Title: Equus caballus TRIM47, Tripartite motif containing 47 [ENSECAP00000019438]

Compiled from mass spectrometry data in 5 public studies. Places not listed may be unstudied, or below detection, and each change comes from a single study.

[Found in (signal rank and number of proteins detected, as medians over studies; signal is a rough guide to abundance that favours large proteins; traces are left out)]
articular cartilage [#1200 of 3000 (1 study)]
right atrium [#1600 of 3900 (2 studies, 1500 to 1700)]
deep digital flexor tendon [#1600 of 3900 (1 study)]
right ventricle [#1800 of 4600 (1 study)]
superficial digital flexor tendon [#1900 of 4600 (1 study)]
common digital extensor tendon [#1700 of 3800 (1 study)]
left ventricle [#2000 of 4500 (1 study)]
left atrium [#1700 of 3100 (3 studies, 1400 to 1700)]